# Pseudomonas aeruginosa uroporphyrinogen-III C-methyltransferase (PA0510) [G3XD80]

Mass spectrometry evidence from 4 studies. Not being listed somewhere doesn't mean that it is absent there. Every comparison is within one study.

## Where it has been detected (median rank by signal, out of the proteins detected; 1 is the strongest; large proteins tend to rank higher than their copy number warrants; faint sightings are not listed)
cultured cells (Pseudomonas aeruginosa with Pseudomonas phage WCHPA-P1): #320 of 3400 (1 study)
cultured cells: #1400 of 2500 (2 studies, 910 to 2000)

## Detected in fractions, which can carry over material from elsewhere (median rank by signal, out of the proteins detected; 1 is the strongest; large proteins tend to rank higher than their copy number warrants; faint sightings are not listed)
cultured cells, extracellular vesicles: #450 of 1800 (1 study)

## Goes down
hydrogen peroxide (2 h) vs untreated 2 h control, in Pseudomonas aeruginosa clinical isolate LESB58 grown in cation-adjusted Mueller-Hinton broth: 4.1x (n=4)
carbenicillin (4 h) vs untreated 4 h control, in Pseudomonas aeruginosa clinical isolate LESB58 grown in cation-adjusted Mueller-Hinton broth: 15x (n=4)